Psen1 (Presenilin-1), Mus musculus

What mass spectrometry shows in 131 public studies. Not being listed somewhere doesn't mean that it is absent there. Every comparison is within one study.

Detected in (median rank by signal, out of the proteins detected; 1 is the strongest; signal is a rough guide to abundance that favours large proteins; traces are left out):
- induced regulatory T cells | no. 820 of 3800 (1 study)
- liver-recruited macrophages | no. 1200 of 4600 (1 study)
- spinal cord macrophages | no. 1900 of 8400 (1 study)
- IMG microglial cells | no. 2100 of 7700 (2 studies, 1800 to 2400)
- Hoxb8-derived neutrophils | no. 1500 of 3900 (1 study)
- intestinal epithelial cells | no. 2100 of 7300 (1 study)
- small intestine epithelium | no. 1700 of 4900 (1 study)
- MEF cells | no. 1800 of 5100 (1 study)
- C2C12 cells | no. 2500 of 7200 (1 study)
- hematopoietic progenitor cells | no. 2500 of 6600 (1 study)
- Hepa 1-6 cells | no. 2000 of 4500 (1 study)
- large intestine | no. 2600 of 7300 (1 study)
- immortalized bone marrow-derived macrophages | no. 2200 of 5100 (1 study)
- kidney glomerulus | no. 3100 of 8800 (1 study)
- late 1-cell embryo | no. 2400 of 5200 (2 studies, 1900 to 2900)
- oocytes | no. 2000 of 3600 (2 studies, 1800 to 2300)
- colon epithelial cells | no. 2800 of 6800 (3 studies, 2600 to 3500)
- late 2-cell embryo | no. 2500 of 5200 (2 studies, 2200 to 2700)
- bone marrow | no. 3000 of 7600 (2 studies, 2400 to 3600)
- stomach | no. 3100 of 7700 (2 studies, 2500 to 3700)
- colon epithelium (Mus musculus with Citrobacter rodentium) | no. 2800 of 6300 (1 study)
- bone marrow-derived macrophages | no. 2800 of 6300 (3 studies, 2300 to 4300)
- peritoneal macrophages | no. 2900 of 6800 (1 study)
- MII oocytes | no. 2600 of 5200 (2 studies, 2300 to 2800)
- lung | no. 3400 of 8800 (4 studies, 2800 to 3700)
- aorta | no. 2600 of 4800 (1 study)
- bone marrow neutrophils | no. 2400 of 4200 (1 study)
- pancreatic cancer cells | no. 3200 of 7100 (1 study)
- BV-2 cells | no. 3200 of 7100 (2 studies, 2900 to 3500)
- corpus callosum | no. 2500 of 4500 (1 study)
- round spermatids | no. 2800 of 5200 (1 study)
- cultured microglia | no. 3300 of 7000 (1 study)
- calvarial osteoblasts | no. 2700 of 4800 (1 study)
- fibroblasts | no. 3600 of 7900 (1 study)
- MutuDC cells | no. 3300 of 6400 (1 study)
- heart | no. 3300 of 6600 (2 studies, 2700 to 4000)
- gonadal adipose tissue | no. 3300 of 6400 (1 study)
- retina | no. 3700 of 7700 (1 study)
- brain | no. 3700 of 7400 (5 studies, 2600 to 4400)
- kidney tubules | no. 3300 of 6100 (2 studies)
- thymus | no. 3800 of 7900 (2 studies, 3200 to 4500)
- distal colon | no. 3300 of 6000 (1 study)
- E0771 cells | no. 3400 of 6000 (1 study)
- spleen | no. 3900 of 7800 (4 studies, 2400 to 5800)
- NIH-3T3 cells | no. 3600 of 6800 (2 studies, 3600 to 3700)
- proximal colon | no. 3400 of 5900 (1 study)
- embryonic fibroblasts | no. 3700 of 6900 (8 studies, middle half 3100 to 4000)
- CD8+ T cells | no. 3700 of 6900 (4 studies, 3100 to 4400)
- hippocampus | no. 3500 of 6000 (5 studies, 3100 to 4500)
- kidney | no. 3800 of 7000 (4 studies, 2700 to 4100)
- ileum | no. 3600 of 6100 (1 study)
- γδT17 cells | no. 3600 of 6100 (1 study)
- microglia | no. 3900 of 7000 (3 studies, 2500 to 4800)
- brain endothelial cells | no. 3700 of 6400 (2 studies, 3200 to 4200)
- splenic red pulp macrophages | no. 3800 of 6400 (1 study)
- embryonic stem cells | no. 4100 of 7500 (2 studies, 3600 to 4600)
- colon | no. 4500 of 8800 (3 studies, 3300 to 5700)
- small intestine | no. 3500 of 5200 (1 study)
- pancreas | no. 4300 of 7400 (2 studies, 3900 to 4600)
- ovary | no. 4400 of 7900 (1 study)
- subcutaneous white adipose tissue | no. 4200 of 7100 (2 studies, 4100 to 4300)
- ML-1 cells | no. 4200 of 7000 (1 study)
- cortical neurons | no. 4300 of 7300 (2 studies, 2700 to 6000)
- hippocampal neurons | no. 4600 of 8000 (1 study)
- mIMCD3 cells | no. 3800 of 5400 (1 study)
- MH22a cells | no. 4200 of 6300 (1 study)
- visceral adipose tissue | no. 5000 of 8700 (1 study)
- pluripotent stem cells | no. 4500 of 7000 (1 study)
- testis | no. 5000 of 8400 (3 studies, 3500 to 6700)
- cytotoxic T cells | no. 4500 of 6800 (3 studies, 4200 to 4500)
- mast cells | no. 4400 of 6600 (1 study)
- brown adipose tissue | no. 4600 of 7000 (2 studies, 4200 to 4900)
- epididymal white adipose tissue | no. 4500 of 6700 (2 studies, 4200 to 4800)
- subcutaneous adipose tissue | no. 5200 of 8700 (1 study)
- B16-F10 cells | no. 4800 of 7400 (1 study)
- Th2 cells | no. 4700 of 7100 (1 study)
- somites | no. 4900 of 7500 (1 study)
- anterior presomitic mesoderm | no. 4900 of 7500 (1 study)
- cerebral cortex | no. 5400 of 8600 (1 study)
- thalamus | no. 5400 of 8800 (1 study)
- posterior presomitic mesoderm | no. 5100 of 7400 (1 study)
- dorsal root ganglion | no. 5600 of 8800 (2 studies, 5300 to 5900)
- gonadal white adipocytes | no. 5300 of 7600 (1 study)
- hepatoma cells | no. 5900 of 8600 (1 study)

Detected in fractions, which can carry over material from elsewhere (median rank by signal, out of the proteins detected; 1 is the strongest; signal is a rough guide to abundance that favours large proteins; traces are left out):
- E0771 LM2 cells, plasma membrane | no. 490 of 3300 (1 study)
- RAW264.7 cells, phagosomes | no. 450 of 2800 (1 study)
- T-cell blasts, T-cell immunological synaptosomes | no. 660 of 3300 (1 study)
- bone marrow, membranes | no. 1200 of 8500 (1 study)
- T-cell blasts, exosomes | no. 720 of 3100 (1 study)
- hepatic stellate cells, membranes | no. 1000 of 3900 (1 study)

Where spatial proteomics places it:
- plasma membrane | cortical neurons, primary neurons, E14TG2a cells

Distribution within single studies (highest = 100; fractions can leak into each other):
- cultured microglia 100, BV-2 cells 99, microglia 26
- paw skin 100, dorsal spinal cord 56, sciatic nerve 47, dorsal root ganglion 19

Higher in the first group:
- activated vs naive [primary B cells from mouse lymph nodes]: 3.3x (n=3)
- LPS and IL-4 (24 h) vs naive [CD19+ B cells sorted from lymph nodes of adult C57BL/6 mice]: 1.7x (n=3)
- anti-CD40 + IL-4 (40 h) vs naive [B cells purified from lymph nodes of adult C57BL/6 mice]: 2.3x (n=3)
- anti-IgM (40 h) vs naive [B cells purified from lymph nodes of adult C57BL/6 mice]: 2x (n=3)
- anti-IgM + anti-CD40 (40 h) vs naive [B cells purified from lymph nodes of adult C57BL/6 mice]: 1.9x (n=3)
- anti-IgM + anti-CD40 + IL-4 (40 h) vs naive [B cells purified from lymph nodes of adult C57BL/6 mice]: 1.7x (n=3)
- anti-IgM + IL-4 (40 h) vs naive [B cells purified from lymph nodes of adult C57BL/6 mice]: 2.3x (n=3)
- CD3/CD28 stimulation for 48 h vs not stimulated, Foxk1 knockout [CD8+ T cells from wild-type mice]: 1.5x (n=4)
- Elp3 knockout vs control, both with 50 nM rapamycin [mouse EPP2 pancreatic cancer cells with doxycycline-induced Cas9]: 1.5x (n=5)
- day 4 neutrophils vs day 0 progenitors, control cells [neutrophils differentiated from mouse Hoxb8 cells for 4 days vs mouse Hoxb8 cell-derived progenitors, before differentiation]: 6x (n=3)
- IgE and IL-4 vs untreated [cultured primary mouse mast cells]: 1.7x (n=4)
- day 21 vs day 7 of osteogenic differentiation [matrix vesicles isolated from extracellular matrix of MC3T3-E1 mouse osteoblast cultures]: 1.3x (n=3)

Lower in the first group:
- 4 weeks vs 1 week of age [brain of C57BL/6J mice]: 1.5x (n=9)
- sorafenib vs DMSO [C2C12 mouse myotubes]: 1.6x (n=3)
- day 3 vs day 0 of reprogramming, CYLD-deficient [mouse embryonic fibroblasts and early iPSC colonies during reprogramming with Yamanaka factors]: 1.6x (n=3)
- advanced NASH (fibrotic) vs normal [liver of mice]: 1.8x (n=8)
- Ndufs4 knockout vs non-targeting control [allograft tumors of mouse melanoma cells grown in C57BL/6 mice]: 1.4x (n=4)

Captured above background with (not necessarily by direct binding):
- hydroxylamine-treated vs no-hydroxylamine control, untreated cells [acyl-biotin exchange pull-downs from immortalized mouse bone marrow-derived macrophages]: quantified only in untreated HA+ (n=3)
- hydroxylamine-treated vs no-hydroxylamine control, LPS-stimulated cells [acyl-biotin exchange pull-downs from immortalized mouse bone marrow-derived macrophages]: quantified only in LPS HA+ (n=3)
- TMEM192-3xHA anti-HA LysoIP vs untagged background, cells without human APOE [anti-HA lysosome immunoprecipitates from mouse Neuro-2a neuroblastoma cells]: 11x (n=3)
- TMEM192-3xHA anti-HA LysoIP vs untagged background, cells expressing human APOE4 [anti-HA lysosome immunoprecipitates from mouse Neuro-2a neuroblastoma cells]: 22x (n=3)
- ZDHHC20 Y181G vs wild-type ZDHHC20, both with C18-Bz palmitate probe [probe-labelled protein pull-downs from mouse PDA530 Met pancreatic cancer cells overexpressing ZDHHC20]: quantified only in Y181G ZDHHC20 (n=4)

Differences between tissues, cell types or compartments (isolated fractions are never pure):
- dorsal spinal cord vs dorsal root ganglia [Mus musculus]: 3.1x higher (n=6)
- TIS vs parental cell lysate [Mus musculus T-cell blasts]: 140x higher (n=3)
- exosomes vs parental cell lysate [Mus musculus T-cell blasts]: 55x higher (n=3)

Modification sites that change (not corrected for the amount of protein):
- S329 phosphorylation (P49769): 32 °C vs 37 °C, both in 350 mOsm/l medium [quiescent primary lung fibroblasts from mice, grown to confluence in culture]: 1.5x higher (n=2)
- S365 phosphorylation (P49769): Ybx1 shRNA knockdown vs non-targeting shRNA [mouse Ba/F3 pro-B cells expressing JAK2 V617F]: 4x lower (n=4)
- S365 phosphorylation (P49769): day 3 vs day 1 after plating, wild-type Erk1 [mouse NIH3T3 cell clones stably expressing human Erk1]: 3.3x higher (n=3)
- S367 phosphorylation (P49769): EPO vs untreated, wild-type JAK2 [mouse Ba/F3 pro-B cells expressing JAK2]: 1.9x lower (n=4)
- S367 phosphorylation (P49769): ruxolitinib and EPO vs EPO alone, wild-type JAK2 [mouse Ba/F3 pro-B cells expressing JAK2]: 2.1x higher (n=4)
- S367 phosphorylation (P49769): MEK inhibitor vs DMSO [mouse Ba/F3 pro-B cells expressing JAK2 V617F]: 1.8x higher (n=4)
- S367 phosphorylation (P49769): human ULK1 re-expression vs vector control, both starved in HBSS [ULK1/ULK2 double knockout mouse embryonic fibroblasts]: 2.2x higher (n=5)
- S367 phosphorylation (P49769): 72 h of epiblast-like cell induction vs untreated [mouse embryonic stem cells (E14TG2a) differentiated towards epiblast-like cells]: 1.9x higher (n=4)
- S371 phosphorylation (P49769): quizartinib (24 h) vs untreated [mouse Ba/F3 cells expressing FLT3-ITD with the insertion in the juxtamembrane domain]: 3.6x higher (n=4)
- T370 phosphorylation (P49769): JAK2 V617F vs wild-type JAK2, both untreated [mouse Ba/F3 pro-B cells expressing JAK2]: 1.9x lower (n=4)
- T370 phosphorylation (P49769): EPO vs untreated, wild-type JAK2 [mouse Ba/F3 pro-B cells expressing JAK2]: 1.9x lower (n=4)
- T370 phosphorylation (P49769): MEK inhibitor vs DMSO [mouse Ba/F3 pro-B cells expressing JAK2 V617F]: 3.4x higher (n=4)
- T370 phosphorylation (P49769): quizartinib (24 h) vs untreated [mouse Ba/F3 cells expressing FLT3-ITD with the insertion in the juxtamembrane domain]: 2.6x lower (n=4)
- T370 phosphorylation (P49769): day 3 vs day 1 after plating, Erk1 R84H [mouse NIH3T3 cell clones stably expressing human Erk1]: 3.4x higher (n=3)